== Homo sapiens IFI35 (Interferon-induced 35 kDa protein) (entries 1 to 202 of 607) ==

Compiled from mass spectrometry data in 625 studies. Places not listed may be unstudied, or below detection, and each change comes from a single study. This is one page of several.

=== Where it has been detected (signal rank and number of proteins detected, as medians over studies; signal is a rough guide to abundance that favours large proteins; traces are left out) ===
• mammary xenograft tumor (Homo sapiens with Mus musculus); #630 of 8300 (1 study)
• QH cells; #550 of 3500 (1 study)
• pancreatic cancer cell lines; #560 of 3500 (1 study)
• OCI-Ly1 cells; #970 of 7900 (1 study)
• SNU-475 cells; #350 of 1000 (1 study)
• THP-1 cells (Homo sapiens with Mycobacterium marinum); #610 of 3100 (1 study)
• epidermis of skin equivalent; #700 of 3700 (1 study)
• NB4 cells; #820 of 3800 (1 study)
• lymphoma cell lines; #1300 of 9100 (1 study)
• SeAx cells; #890 of 3500 (1 study)
• Panc 10.05 cells; #1200 of 5500 (1 study)
• EGI-1 cells; #1200 of 5800 (1 study)
• H441 cells; #1400 of 7600 (3 studies, 1400 to 1900)
• Calu-3 cells (Homo sapiens with Severe acute respiratory syndrome coronavirus 2); #1400 of 7400 (4 studies, 1000 to 4700)
• JHOC-5 cells; #1400 of 6900 (2 studies, 990 to 1800)
• blood neutrophils; #1100 of 3900 (8 studies, middle half 900 to 1200)
• THP-1 cells (Homo sapiens with Semliki Forest virus); #1200 of 4900 (1 study)
• neutrophils; #940 of 2900 (5 studies, 820 to 1100)
• iPSC-derived macrophages; #1300 of 5300 (3 studies, 1300 to 2200)
• OE33 cells; #1200 of 4600 (2 studies, 210 to 2200)
• monocyte-derived macrophages; #1400 of 5700 (7 studies, 870 to 3300)
• lung microvascular endothelial cells; #1200 of 4600 (1 study)
• CD4+ T cells; #1600 of 7700 (2 studies, 1100 to 2100)
• SCC-25 cells; #1100 of 3300 (1 study)
• MCF7 and T47D cells; #1600 of 7400 (1 study)
• A2780 cells; #1300 of 4900 (3 studies, 790 to 1900)
• microglia; #1600 of 7200 (1 study)
• MDA-MB-231-LM2 cells; #1400 of 5600 (1 study)
• skin-derived mast cells; #1200 of 4100 (1 study)
• THP-1 macrophages (Homo sapiens with Vaccinia virus); #1700 of 7200 (1 study)
• A431 cells; #1600 of 6200 (4 studies, 640 to 2500)
• HPNE cells; #1400 of 4900 (1 study)
• HPAF-II cells; #1100 of 2700 (3 studies, 920 to 1300)
• leukemic stem/progenitor cells; #1800 of 7800 (1 study)
• H460 cells; #1700 of 6500 (1 study)
• ABC-1 cells; #1200 of 3300 (1 study)
• SD-1 cells; #1600 of 5700 (1 study)
• nasal secretions; #790 of 1400 (1 study)
• ocular surface; #850 of 1600 (1 study)
• A-498 cells; #1600 of 5300 (2 studies, 1300 to 1800)
• jejunal mucosa; #1700 of 6400 (1 study)
• A549 cells (Homo sapiens with Severe acute respiratory syndrome coronavirus 2); #1700 of 6000 (2 studies, 1500 to 1900)
• lymphoblastoid cells; #1300 of 3600 (2 studies)
• CHME3 cells; #1400 of 3800 (1 study)
• CD8+ T cells; #1200 of 2800 (2 studies, 600 to 1700)
• AsPC-1 cells; #1600 of 5300 (2 studies, 1500 to 1800)
• colon goblet cells; #1800 of 6800 (1 study)
• BEAS-2B cells; #1600 of 5100 (2 studies)
• pancreatic ductal adenocarcinoma cells; #850 of 1400 (1 study)
• surgical drain fluid; #940 of 1700 (1 study)
• SW1990 cells; #1900 of 7000 (1 study)
• uterine fluid; #1100 of 2400 (1 study)
• A549 cells (Homo sapiens with Influenza B virus); #1700 of 5300 (1 study)
• cholangiocytes; #2000 of 7500 (1 study)
• jejunal enterocytes; #1800 of 6200 (1 study)
• mobilized peripheral blood CD34+ cells; #2100 of 8300 (1 study)
• cancer-associated fibroblasts; #1900 of 6700 (2 studies, 1400 to 2500)
• liver sinusoidal endothelial cells; #1900 of 6800 (1 study)
• Caco-2 cells; #1700 of 5200 (3 studies, 1600 to 2300)
• PSN1 cells; #2200 of 8900 (1 study)
• intestine; #1200 of 2600 (1 study)
• THP-1 cells; #1700 of 4800 (17 studies, middle half 1100 to 2400)
• SCaBER cells; #1700 of 5400 (1 study)
• LM3 cells; #1700 of 5300 (1 study)
• SNU-387 cells; #1900 of 6300 (2 studies, 1700 to 2100)
• circulating osteoprogenitor cells; #1300 of 2900 (1 study)
• CaOV3 cells; #1700 of 5000 (1 study)
• HUVEC-CS cells; #1900 of 5900 (1 study)
• peripheral blood mononuclear cells; #1900 of 6100 (4 studies, 1500 to 2100)
• MM.1S cells; #1900 of 6400 (6 studies, 1600 to 2900)
• OKF6/TERT1 cells; #1600 of 4100 (1 study)
• SNU-423 cells; #2000 of 6600 (1 study)
• low-density neutrophils; #1400 of 3200 (1 study)
• monocytes; #1400 of 3400 (2 studies, 1400 to 1500)
• HMy2.C1R cells; #2200 of 7700 (1 study)
• MDA-MB-468 cells; #2000 of 6200 (4 studies, 1700 to 3700)
• breast tumor; #1700 of 4500 (4 studies, 1500 to 2400)
• patient-derived tumoroids; #2100 of 6600 (1 study)
• skin; #1800 of 5000 (4 studies, 1400 to 3000)
• H226 cells; #1400 of 3100 (1 study)
• tear fluid; #1400 of 3100 (4 studies, 820 to 1700)
• THP-1 macrophages; #1800 of 4800 (8 studies, middle half 1500 to 2100)
• head and neck squamous cell carcinoma tumor; #2500 of 9200 (1 study)
• pleura; #1900 of 5500 (1 study)
• A549 cells (Homo sapiens with Influenza A virus); #2200 of 7100 (4 studies, 1600 to 5300)
• T2 cells; #1800 of 4700 (1 study)
• umbilical vein endothelial cells; #2000 of 5900 (2 studies, 350 to 3600)
• thymus; #1400 of 3100 (1 study)
• PL45 cells; #1300 of 2500 (1 study)
• mature monocyte-derived dendritic cells (Homo sapiens with human herpesvirus 1); #1600 of 3800 (1 study)
• JJN-3 cells; #2400 of 8400 (1 study)
• lung adenocarcinoma cells; #2200 of 7100 (2 studies, 1300 to 3100)
• AML blasts; #2000 of 5800 (2 studies, 1900 to 2100)
• SCC13 cells; #1800 of 4400 (1 study)
• thyroid gland; #1700 of 4000 (1 study)
• induced regulatory T cells; #1600 of 3500 (1 study)
• stratum corneum; #1600 of 3500 (1 study)
• activated CD4+ T cells; #1600 of 3400 (1 study)
• HEL cells; #2000 of 5500 (1 study)
• spleen; #1500 of 3200 (1 study)
• EA.hy926 cells; #2400 of 7900 (2 studies, 2100 to 2700)
• exocrine pancreas parenchyma; #2100 of 5900 (1 study)
• H4 cells; #2000 of 5100 (1 study)
• oral squamous cell carcinoma; #1800 of 4600 (1 study)
• mammary epithelial and breast cancer cell lines; #1800 of 4300 (1 study)
• gingival crevicular fluid (Homo sapiens with microbial community); #1400 of 2500 (1 study)
• pancreatic stellate cells; #1800 of 4200 (1 study)
• SKOV3-IP1 cells; #2200 of 6300 (1 study)
• hepatic stellate cells; #2200 of 6400 (1 study)
• HFF-1 cells (Homo sapiens with Human betaherpesvirus 5); #2000 of 5100 (1 study)
• RPMI-8226 cells; #2200 of 6200 (2 studies, 1800 to 2600)
• monocyte-derived mature dendritic cells (Homo sapiens with Human alphaherpesvirus 1); #1700 of 3900 (1 study)
• CFPAC-1 cells; #1300 of 2300 (1 study)
• mature monocyte-derived dendritic cells (Homo sapiens with human herpesvirus 2); #1700 of 3800 (1 study)
• bone marrow plasma cells; #2000 of 4900 (2 studies, 1200 to 2800)
• peripheral blood AML blasts; #2100 of 5500 (1 study)
• DKFZ-BT40 cells; #2100 of 5600 (1 study)
• KM12 cells; #2100 of 5500 (2 studies, 1600 to 2600)
• chronic lymphocytic leukemia cells; #1700 of 3800 (3 studies, 1300 to 2300)
• peripheral blood leukemia cells; #2100 of 5600 (3 studies, 2000 to 2500)
• lung tumor; #2100 of 5700 (4 studies, 1900 to 3700)
• glioblastoma cells; #2400 of 7200 (3 studies, 1800 to 3900)
• T47D cells; #2100 of 5200 (4 studies, 1300 to 3300)
• NCI-H838 cells; #1600 of 3100 (1 study)
• mesangial cells; #2400 of 6800 (1 study)
• AML cells; #2200 of 5800 (4 studies, 1400 to 3400)
• pericytes (Homo sapiens with Severe acute respiratory syndrome coronavirus 2); #2400 of 6500 (1 study)
• BT-474 cells; #2200 of 5800 (4 studies, 1700 to 5000)
• MUTZ-3 cells; #1900 of 4200 (1 study)
• SET-2 cells; #2300 of 5900 (1 study)
• iPSC-derived microglia; #2400 of 6500 (3 studies, 1600 to 2500)
• colorectal tumor; #2000 of 4700 (4 studies, 1700 to 2600)
• pancreatic tumor; #2700 of 8200 (2 studies, 2200 to 3100)
• platelets; #1800 of 3500 (4 studies, 1200 to 2100)
• BT-549 cells; #2300 of 5900 (4 studies, 1300 to 2700)
• KGN cells; #1900 of 4100 (3 studies, 1100 to 2100)
• Ewing sarcoma cells; #2500 of 7300 (1 study)
• CD8+ T cell clones; #1600 of 2800 (1 study)
• NCI-H929 cells; #2700 of 8500 (1 study)
• pericytes (Homo sapiens with Human immunodeficiency virus 1 with Severe acute respiratory syndrome coronavirus 2); #2400 of 6500 (1 study)
• skin organoid epidermis; #2500 of 7100 (1 study)
• colorectal cancer organoids; #2000 of 4600 (2 studies, 750 to 3300)
• synovial fibroblasts; #2300 of 6000 (1 study)
• A549 cells; #2500 of 6700 (22 studies, middle half 1900 to 3100)
• Capan-2 cells; #1500 of 2400 (3 studies, 1200 to 1500)
• monocyte-derived mature dendritic cells (Homo sapiens with Human alphaherpesvirus 2); #1900 of 3900 (1 study)
• Ramos cells; #2400 of 6600 (3 studies, 2200 to 2800)
• 1BR3-hTERT cells; #2600 of 7400 (1 study)
• MCF7-TR cells; #1700 of 3100 (1 study)
• nasal epithelium ALI culture (Homo sapiens with Severe acute respiratory syndrome coronavirus 2); #2000 of 4300 (1 study)
• RCC4 cells; #2400 of 6300 (1 study)
• umbilical cord blood; #1400 of 2200 (1 study)
• SK-OV-3 cells; #1900 of 3900 (5 studies, 420 to 2100)
• BT-20 cells; #2400 of 6000 (2 studies, 1500 to 3200)
• valve interstitial cells; #2600 of 7600 (1 study)
• CD4+CCR6+ T cells; #2200 of 5000 (1 study)
• dental pulp stem cells; #2000 of 4400 (1 study)
• HCC1937 cells; #2000 of 4100 (1 study)
• dermal microvascular endothelial cells; #2500 of 6700 (2 studies)
• mature monocyte-derived dendritic cells; #1900 of 3800 (1 study)
• OV81.2 cells; #2600 of 7200 (1 study)
• MDA-MB-231 cells; #2300 of 5700 (21 studies, middle half 1900 to 2800)
• vertebra; #2300 of 5700 (1 study)
• macrophages; #1900 of 3600 (2 studies, 1400 to 2300)
• lung; #2200 of 5300 (6 studies, 1800 to 3500)
• intestinal epithelial cell monolayers; #2300 of 5500 (1 study)
• BJ-5ta cells; #2500 of 6400 (1 study)
• JeKo-1 cells; #2300 of 5500 (1 study)
• OCI-AML3 cells; #2000 of 4300 (3 studies, 1100 to 2100)
• tumor; #2500 of 6200 (1 study)
• metastatic tumor; #1400 of 2100 (1 study)
• SUIT-2 cells; #1600 of 2500 (1 study)
• monocyte-derived mature dendritic cells; #1900 of 3900 (1 study)
• CD8+ CAR-T cells; #2500 of 6400 (1 study)
• MOLT-4 cells; #2300 of 5600 (2 studies, 2000 to 2700)
• T cells; #1900 of 3700 (4 studies, 1600 to 2900)
• renal proximal tubular epithelial cells (Homo sapiens with BK polyomavirus); #2700 of 7500 (1 study)
• AC16 cells; #2500 of 6500 (2 studies, 2400 to 2700)
• liver metastasis; #2600 of 7000 (1 study)
• renal proximal tubular epithelial cells; #2800 of 7500 (1 study)
• pelvis; #2300 of 5400 (1 study)
• T24 cells; #2800 of 7700 (2 studies, 2300 to 3300)
• HMC3 cells; #2900 of 8200 (1 study)
• H1944 cells; #1600 of 2700 (1 study)
• PNT1A cells; #2300 of 5300 (1 study)
• mesenchymal stem cells; #2600 of 6900 (2 studies, 2400 to 2900)
• coronary artery endothelial cells; #2200 of 4700 (3 studies, 1600 to 3100)
• pericytes; #2600 of 6500 (1 study)
• HaCaT cells; #2700 of 7100 (4 studies, 2300 to 4500)
• granulosa cells; #2200 of 4600 (3 studies, 1800 to 2300)
• SCC61 cells; #1900 of 3300 (1 study)
• SU.86.86 cells; #2900 of 7900 (1 study)
• naive T cells; #2400 of 5400 (1 study)
• MV4-11 cells; #2600 of 6300 (6 studies, 1700 to 3000)
• colon organoids; #2800 of 7500 (1 study)
• kidney tubular epithelial cells; #3100 of 9200 (1 study)
• SK-MEL-2 cells; #2900 of 8000 (1 study)
• tumor interstitial fluid; #1600 of 2200 (1 study)
• HK-2 cells (Homo sapiens with Severe acute respiratory syndrome coronavirus 2); #2200 of 4300 (1 study)
• Caki-2 cells; #1900 of 3300 (1 study)
• Caco-2 cells (Homo sapiens with Severe acute respiratory syndrome coronavirus 2); #2300 of 5100 (2 studies, 2100 to 2600)
• OCI-AML2 cells; #2400 of 5200 (2 studies, 2100 to 2700)